## DHX38 Pre-mRNA-splicing factor ATP-dependent RNA helicase PRP16 in Homo sapiens (entries 1 to 208 of 626)

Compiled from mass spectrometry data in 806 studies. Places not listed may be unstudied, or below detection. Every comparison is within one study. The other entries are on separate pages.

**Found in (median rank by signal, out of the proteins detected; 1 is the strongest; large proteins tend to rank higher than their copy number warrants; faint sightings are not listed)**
  JJN-3 cells | no. 320 of 8400 (1 study)
  soleus muscle | no. 500 of 5800 (1 study)
  NCI-H929 cells | no. 630 of 8500 (1 study)
  RC-K8 cells | no. 670 of 7800 (1 study)
  KBM-7 cells | no. 680 of 7500 (1 study)
  1BR3-hTERT cells | no. 730 of 7400 (1 study)
  NCI-H1568 cells | no. 760 of 7200 (1 study)
  iPSC-derived neuronal cells | no. 920 of 7600 (1 study)
  HaCaT cells (Homo sapiens with Human alphaherpesvirus 1) | no. 860 of 5800 (1 study)
  1321N1 cells | no. 1300 of 11000 (1 study)
  SNU-C5 cells (Homo sapiens with Escherichia coli) | no. 1200 of 9100 (1 study)
  iPSC-derived neural cells | no. 1200 of 8300 (1 study)
  NALM-6 cells | no. 1200 of 8100 (1 study)
  LM2 cells | no. 1200 of 7400 (1 study)
  fibroblasts (Homo sapiens with Human betaherpesvirus 5) | no. 1100 of 6900 (1 study)
  head and neck squamous cell carcinoma tumor | no. 1300 of 9200 (1 study)
  ovarian clear cell carcinoma cells | no. 1100 of 6100 (1 study)
  SNU-C5 cells | no. 1200 of 8000 (1 study)
  B cells | no. 970 of 4900 (2 studies, 650 to 1300)
  OCI-Ly1 cells | no. 1300 of 7900 (1 study)
  embryoid bodies | no. 1300 of 7200 (1 study)
  SW620 cells | no. 1200 of 6500 (5 studies, 1000 to 1900)
  A549 cells (Homo sapiens with Human adenovirus C serotype 5) | no. 1200 of 5600 (1 study)
  giant cell tumor of bone cells | no. 1300 of 7000 (1 study)
  TIG-3 cells | no. 1300 of 6700 (1 study)
  MEL202 R625G-DEG cells | no. 1400 of 7900 (1 study)
  GP2d cells | no. 1300 of 6200 (1 study)
  SCaBER cells | no. 1200 of 5400 (1 study)
  Huh7 cells (Homo sapiens with MERS coronavirus) | no. 1400 of 6900 (1 study)
  A549 cells (Homo sapiens with Simian adenovirus Y25 with Severe acute respiratory syndrome coronavirus 2) | no. 1300 of 6400 (1 study)
  fibroblasts (Homo sapiens with Murine respirovirus) | no. 1500 of 7300 (1 study)
  SEM cells | no. 1600 of 8100 (1 study)
  ARPE-19 cells | no. 1600 of 8300 (1 study)
  SCC13 cells | no. 1200 of 4400 (1 study)
  Flp-In T-REx 293 cells | no. 1600 of 8300 (1 study)
  HFFF2 cells (Homo sapiens with Human betaherpesvirus 5) | no. 1500 of 6800 (1 study)
  HLE-B3 cells | no. 1200 of 4600 (1 study)
  BT-20 cells | no. 1400 of 6000 (2 studies, 850 to 2000)
  acute myeloid leukemia cells | no. 1200 of 4300 (1 study)
  melanoma | no. 1600 of 7400 (2 studies, 1300 to 1800)
  HL-60 cells | no. 1400 of 5700 (3 studies, 790 to 2100)
  osteosarcoma cells | no. 1500 of 7100 (1 study)
  bone marrow mesenchymal stem cells | no. 1600 of 7100 (1 study)
  293T cells (Homo sapiens with Severe acute respiratory syndrome coronavirus 2) | no. 1600 of 7600 (1 study)
  MD55A3 cells | no. 1700 of 7700 (1 study)
  Flp-In 293 cells | no. 1700 of 7700 (1 study)
  lentoid bodies | no. 1800 of 8700 (1 study)
  A-498 cells | no. 1700 of 7400 (1 study)
  LN-229 cells | no. 630 of 1100 (1 study)
  Huh7 cells (Homo sapiens with Severe acute respiratory syndrome coronavirus 2) | no. 1700 of 7600 (1 study)
  TEX cells | no. 1600 of 6800 (1 study)
  Hep3B2.1-7 cells | no. 1600 of 6600 (1 study)
  Patu-T cells | no. 1000 of 2800 (1 study)
  KYSE-270 cells | no. 1800 of 8300 (1 study)
  renal proximal tubular epithelial cells | no. 1700 of 7500 (1 study)
  urothelial cells | no. 1700 of 7500 (1 study)
  T-ALL cells | no. 1700 of 7500 (1 study)
  urothelial cells (Homo sapiens with BK polyomavirus) | no. 1800 of 7500 (1 study)
  SU.86.86 cells | no. 1800 of 7900 (1 study)
  NB4 cells | no. 1600 of 6000 (1 study)
  dermal microvascular endothelial cells | no. 1700 of 6700 (2 studies, 1600 to 1700)
  NT2-D1 cells | no. 1400 of 4800 (1 study)
  HFFF-TERT fibroblasts (Homo sapiens with human cytomegalovirus) | no. 1600 of 5800 (1 study)
  cancer cell lines | no. 1700 of 6900 (2 studies, 1500 to 1900)
  cervical squamous cell carcinoma cells | no. 1600 of 6300 (1 study)
  SK-MEL-28 cells | no. 2100 of 11000 (1 study)
  MOLT-4 cells | no. 1500 of 5600 (2 studies, 1100 to 2000)
  renal proximal tubular epithelial cells (Homo sapiens with BK polyomavirus) | no. 1800 of 7500 (1 study)
  mammary epithelial and breast cancer cell lines | no. 1400 of 4300 (1 study)
  OECM-1 cells | no. 1700 of 6700 (1 study)
  PL-21 cells | no. 1600 of 5700 (1 study)
  CD34+ hematopoietic stem/progenitor cells | no. 1800 of 7000 (1 study)
  SW480 and SW620 cells | no. 1300 of 3700 (1 study)
  U-87 MG cells | no. 1800 of 7400 (3 studies, 890 to 1900)
  foreskin fibroblasts | no. 1500 of 4900 (2 studies, 850 to 2100)
  H1792 cells | no. 1200 of 2900 (1 study)
  mesenchymal stem cells | no. 1800 of 6900 (2 studies, 1600 to 2000)
  HEL92.1.7 cells | no. 1600 of 5800 (1 study)
  HaCaT cells | no. 1800 of 7100 (4 studies, 870 to 3100)
  Huh7 cells (Homo sapiens with SARS coronavirus) | no. 1700 of 6500 (1 study)
  LS1034 cells | no. 1900 of 7900 (1 study)
  SET-2 cells | no. 1700 of 5900 (1 study)
  Ewing sarcoma xenograft tumors (Homo sapiens with Mus musculus) | no. 1600 of 5600 (1 study)
  SW1990 cells | no. 1800 of 7000 (1 study)
  C-28/I2 cells | no. 1400 of 3800 (1 study)
  KG-1a cells | no. 1700 of 6000 (1 study)
  HFFF-TERT fibroblasts (Homo sapiens with Human betaherpesvirus 5) | no. 1800 of 7000 (2 studies, 1400 to 2300)
  GSC456 glioblastoma stem cells | no. 1900 of 7000 (1 study)
  UM-UC-3 cells | no. 1600 of 5200 (1 study)
  NLF cells | no. 1300 of 3600 (1 study)
  CHP-212 cells | no. 990 of 1900 (1 study)
  Calu-3 cells (Homo sapiens with Severe acute respiratory syndrome coronavirus 2) | no. 1900 of 7400 (4 studies, 950 to 2400)
  bone marrow stromal stem cells | no. 1400 of 3700 (1 study)
  K029A cells | no. 1800 of 6600 (1 study)
  SKM-1 cells | no. 1800 of 6000 (1 study)
  hTERT RPE-1 cells | no. 2000 of 7800 (2 studies, 1100 to 2900)
  NBL-S cells | no. 1400 of 3900 (1 study)
  RKO cells | no. 1700 of 5600 (8 studies, middle half 1200 to 1800)
  glioblastoma cells | no. 1900 of 6800 (4 studies, 1200 to 3500)
  cultured breast cell line | no. 1900 of 6900 (1 study)
  U2OS cells | no. 1900 of 6500 (14 studies, middle half 1700 to 2700)
  low-grade serous ovarian cancer cells | no. 1400 of 3400 (1 study)
  fibroblasts | no. 2000 of 7300 (3 studies, 1400 to 3200)
  Panc 10.05 cells | no. 1700 of 5500 (1 study)
  HFFF-TERT fibroblasts | no. 2000 of 6900 (2 studies, 1800 to 2100)
  LS180 cells | no. 2500 of 11000 (1 study)
  Merkel cell carcinoma xenograft tumor (Homo sapiens with Mus musculus) | no. 2400 of 11000 (1 study)
  MCF7 and T47D cells | no. 2000 of 7400 (1 study)
  D283 Med cells | no. 2300 of 9600 (1 study)
  MIA PaCa-2 cells | no. 1900 of 6100 (8 studies, middle half 1100 to 2600)
  JeKo-1 cells | no. 1800 of 5500 (1 study)
  kidney tubular epithelial cells | no. 2300 of 9200 (1 study)
  A673 cells | no. 1800 of 5900 (2 studies, 1500 to 2200)
  tumor | no. 1900 of 6200 (1 study)
  HFFF-TERT fibroblasts (Homo sapiens with Vaccinia virus) | no. 2000 of 6900 (2 studies, 1800 to 2200)
  U1 cells (Homo sapiens with Human immunodeficiency virus 1) | no. 1900 of 6400 (1 study)
  medulloblastoma | no. 2100 of 7700 (2 studies, 1900 to 2300)
  patient-derived glioblastoma cells | no. 1500 of 4100 (1 study)
  OCI-AML5 cells | no. 1900 of 5900 (1 study)
  NB1 cells | no. 2200 of 8300 (2 studies, 1200 to 3200)
  HT-1080 cells | no. 1900 of 6200 (4 studies, 1500 to 2600)
  KG-1 cells | no. 1900 of 6000 (1 study)
  osteoblasts | no. 2100 of 7100 (1 study)
  EOL-1 cells | no. 1900 of 5900 (1 study)
  embryonic stem cells | no. 2100 of 7200 (5 studies, 1800 to 3800)
  A549 cells (Homo sapiens with Influenza A virus) | no. 2100 of 7100 (4 studies, 1300 to 3300)
  naive pluripotent stem cells | no. 1600 of 4300 (1 study)
  HFFF2 cells | no. 2000 of 6700 (1 study)
  cardiac organoids | no. 2000 of 6600 (1 study)
  OE33 cells | no. 1800 of 5500 (1 study)
  PLB-985 cells | no. 1900 of 5900 (1 study)
  pancreatic cancer cells | no. 2100 of 7000 (2 studies, 1900 to 2300)
  293T cells | no. 1800 of 5400 (2 studies, 1600 to 2000)
  SKOV3-IP1 cells | no. 2000 of 6300 (1 study)
  lung microvascular endothelial cells | no. 1700 of 4600 (1 study)
  Ewing sarcoma cells | no. 2200 of 7300 (1 study)
  fibroblasts (Homo sapiens with human cytomegalovirus) | no. 2000 of 6600 (1 study)
  MRC-5 cells (Homo sapiens with Simian adenovirus Y25 with Severe acute respiratory syndrome coronavirus 2) | no. 1900 of 5900 (1 study)
  Calu-3 cells | no. 2200 of 7400 (2 studies, 1900 to 2400)
  THP-1 cells | no. 2000 of 5900 (13 studies, middle half 1400 to 2500)
  medulloblastoma tumor | no. 2300 of 8300 (1 study)
  SD-1 cells | no. 1900 of 5700 (1 study)
  ML-2 cells | no. 2000 of 5800 (1 study)
  EA.hy926 cells | no. 2300 of 7900 (2 studies, 1700 to 2900)
  low-density neutrophils | no. 1500 of 3200 (1 study)
  OVCAR-8 cells | no. 2100 of 6300 (2 studies, 880 to 3200)
  memory T cells | no. 1900 of 5500 (1 study)
  MM.1S cells | no. 2000 of 5900 (7 studies, 960 to 3200)
  A549-ACE2 cells | no. 2000 of 5700 (3 studies, 1800 to 2200)
  SNU-423 cells | no. 2100 of 6600 (1 study)
  OCI-AML2 cells | no. 1900 of 5200 (2 studies, 1600 to 2200)
  K562 cells | no. 2100 of 6100 (21 studies, middle half 1900 to 2600)
  SK-MEL-147 cells | no. 2300 of 8000 (1 study)
  lung | no. 2500 of 8800 (3 studies, 2400 to 3200)
  SIG-M5 cells | no. 2000 of 5800 (1 study)
  cerebral organoids | no. 2200 of 7200 (4 studies, 1300 to 3300)
  AML blasts | no. 2000 of 5800 (2 studies, 1500 to 2500)
  HUVEC-CS cells | no. 2100 of 5900 (1 study)
  Expi293F cells | no. 1600 of 3400 (1 study)
  Mono-Mac-6 cells | no. 2100 of 6000 (1 study)
  A549-ACE2 cells (Homo sapiens with Severe acute respiratory syndrome coronavirus 2) | no. 2000 of 5700 (3 studies, 2000 to 2200)
  MRC-5 cells | no. 2100 of 5900 (1 study)
  VM-Cub-1 cells | no. 1300 of 2400 (1 study)
  A549-hACE2 cells | no. 2200 of 6700 (1 study)
  T24 cells | no. 2400 of 7700 (2 studies, 1600 to 3100)
  A549-hACE2 cells (Homo sapiens with Severe acute respiratory syndrome coronavirus 2) | no. 2200 of 6700 (1 study)
  UT-7 cells | no. 2100 of 5900 (1 study)
  SUM159PT cells | no. 2100 of 6000 (4 studies, 1600 to 2300)
  A375 cells | no. 2100 of 6000 (13 studies, middle half 1600 to 3000)
  HEK293T cells | no. 2100 of 5600 (39 studies, middle half 1800 to 2500)
  glioma stem cells | no. 2300 of 7000 (3 studies, 2200 to 2600)
  KM12L4a cells | no. 2100 of 5600 (1 study)
  Huh7 cells | no. 2400 of 7400 (9 studies, middle half 1600 to 2900)
  A1847 cells | no. 1800 of 4400 (1 study)
  GAMG cells | no. 2300 of 7000 (2 studies, 2000 to 2600)
  SH-SY5Y cells | no. 2400 of 7500 (12 studies, middle half 2000 to 3400)
  peripheral blood leukemia cells | no. 2100 of 5600 (3 studies, 2000 to 2400)
  Caco-2 cells | no. 2200 of 6000 (4 studies, 2000 to 2300)
  U937 cells | no. 2100 of 5400 (6 studies, 720 to 2600)
  Caco-2 cells (Homo sapiens with Severe acute respiratory syndrome coronavirus 2) | no. 2000 of 5200 (3 studies, 1600 to 2400)
  TT cells | no. 2500 of 8100 (1 study)
  NCI-H1975 cells | no. 2100 of 5500 (2 studies, 1500 to 2700)
  cortical plate | no. 1400 of 2600 (1 study)
  LNCaP AI cells | no. 2300 of 6700 (1 study)
  HEK293 cells | no. 2300 of 6800 (37 studies, middle half 2100 to 2800)
  induced pluripotent stem cells | no. 2500 of 7700 (15 studies, middle half 2100 to 2800)
  A549 cells (Homo sapiens with Influenza B virus) | no. 2100 of 5300 (1 study)
  neurons | no. 2200 of 5800 (1 study)
  T-REx-293 cells | no. 2400 of 7100 (2 studies, 1700 to 3100)
  MCF-7 cells | no. 2100 of 5400 (25 studies, middle half 1400 to 2800)
  KM12 cells | no. 2100 of 5500 (2 studies, 1600 to 2700)
  peripheral blood AML blasts | no. 2200 of 5500 (1 study)
  CD4+CCR6+ T cells | no. 2100 of 5000 (1 study)
  HK-2 cells (Homo sapiens with Severe acute respiratory syndrome coronavirus 2) | no. 1900 of 4300 (1 study)
  HCT116 cells | no. 2200 of 5700 (29 studies, middle half 1900 to 2600)
  Hs 578T cells | no. 2200 of 5600 (2 studies, 1700 to 2700)
  double-positive cells | no. 2200 of 5800 (1 study)
  iPSC-derived cardiac cells | no. 2400 of 6800 (1 study)
  BE(2)-C cells | no. 2500 of 7400 (1 study)
  MOLM-13 cells | no. 2300 of 5800 (3 studies, 1100 to 3300)
  SCC-25 cells | no. 1700 of 3300 (1 study)
  ERα-CALUX cells | no. 2000 of 4700 (1 study)
  NCI-H2030 cells | no. 2200 of 5600 (2 studies, 1800 to 2700)
  A549-ACE2 cells (Homo sapiens with Severe acute respiratory syndrome-related coronavirus) | no. 2200 of 5700 (1 study)
  HepG2 cells | no. 2300 of 6200 (19 studies, middle half 1700 to 2700)
  iPSC-derived astrocytes (Homo sapiens with JC polyomavirus) | no. 2600 of 7600 (1 study)
  HCCLM3 cells | no. 2300 of 5800 (1 study)
  naive T cells | no. 2200 of 5400 (1 study)